Title: Polar metabolites in E12.5 mouse embryonic liver after maternal saline injection (HILIC negative mode)

Fetal livers from E12.5 mouse embryos were sampled three hours after a control saline injection to the pregnant mother. The embryonic liver at this stage is dominated by developing blood cells. Extracts were analysed by HILIC separation with negative-mode Orbitrap mass spectrometry, which favours acids, sugars and phosphorylated compounds.

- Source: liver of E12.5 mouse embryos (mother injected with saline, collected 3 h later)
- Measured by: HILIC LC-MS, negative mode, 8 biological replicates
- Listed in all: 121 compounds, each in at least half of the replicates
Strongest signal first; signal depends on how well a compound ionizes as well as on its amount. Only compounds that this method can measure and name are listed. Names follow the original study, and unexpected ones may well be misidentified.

1. Lactic acid
2. Taurine
3. Glutathione
4. Gluconic acid
5. Malic acid
6. Inosine
7. Glutamic acid
8. Glutamine
9. AMP
10. Citric acid or Isocitric acid
11. Leucine or Isoleucine
12. Palmitic acid
13. Oleic acid
14. Hypoxanthine
15. Xanthine
16. Histidine
17. Aspartic acid
18. Linoleic acid
19. Glycerol 3-phosphate
20. Uracil
21. Glucose
22. Phenylalanine
23. Arachidonic acid
24. Alanine
25. Isoleucine
26. Pyroglutamic acid
27. Glutathione disulfide
28. Valine
29. Isethionic acid
30. UDP-N-acetylglucosamine
31. UMP
32. 3-Hydroxy-3-methylglutaric acid
33. Succinic acid
34. Fumaric acid
35. Pantothenic acid
36. Ophthalmic acid
37. Phosphoethanolamine
38. Proline
39. Threonine
40. ADP-ribose
41. Lysine
42. Uric acid
43. Tyrosine
44. Ascorbic acid 2-sulfate
45. Stearic acid
46. N-Acetylaspartic acid
47. Tryptophan
48. 3-Hydroxybutyric acid or 3-Hydroxyisobutyric acid
49. Hexose phosphate
50. Palmitoleic acid
51. myo-Inositol
52. 2-Hydroxybutyric acid
53. Phosphocholine
54. Serine
55. Methionine
56. Creatine
57. Sulfuric acid
58. N-Acetylglutamine
59. 4-Hydroxybenzenesulfonic acid
60. 2-Aminoadipic acid
61. Melibiose or Trehalose
62. Asparagine
63. Orotic acid
64. Betaine
65. Fucose
66. N-Acetylglutamic acid
67. Guanosine
68. Arginine
69. Indoxyl sulfate
70. Uridine
71. Fructose 1,6-bisphosphate
72. N-Acetylalanine
73. N-Acetylserine
74. Methyl galactoside
75. Homovanillic acid
76. Cholic acid
77. CMP
78. Cytidine
79. Glycerophosphoinositol
80. Hydroxyproline or 5-Aminolevulinic acid
81. Pseudouridine
82. Galacturonic acid
83. 2-Aminobutyric acid
84. GDP
85. Glucosamine 6-phosphate
86. CAR 2:0
87. Glucuronic acid
88. Glycerophosphocholine
89. 6-Phosphogluconic acid
90. Ribose 1-phosphate
91. LPA 16:0
92. Ornithine
93. Phosphoenolpyruvic acid
94. N-Acetylasparagine
95. cis-4-Hydroxyproline
96. Xylitol or Arabitol or Ribitol
97. N2-Acetylornithine
98. 4-Pyridoxic acid
99. Cysteine-glutathione disulfide
100. Homoarginine
101. LPE 18:0
102. 4-Aminobenzoic acid
103. Succinyladenosine
104. Hydroxyacetone phosphate
105. Erythrose
106. N-Acetylglycine
107. Pipecolic acid
108. 3-Ureidopropionic acid
109. Lyxose
110. GDP-mannose
111. Indolelactic acid
112. Citrulline
113. N-Acetyllysine
114. N-Acetylphenylalanine
115. Quinolinic acid
116. gamma-Glu-Gln
117. Carnitine
118. Methionine sulfoxide
119. N6-Methyllysine
120. 16-Oxohexadecanoic acid
121. Deoxycytidine

Lactic acid and taurine lead the list, and glutathione is the next most intense signal. The TCA-cycle acids malate and citrate (or isocitrate) and free fatty acids such as palmitic, oleic, linoleic and arachidonic acid are also prominent.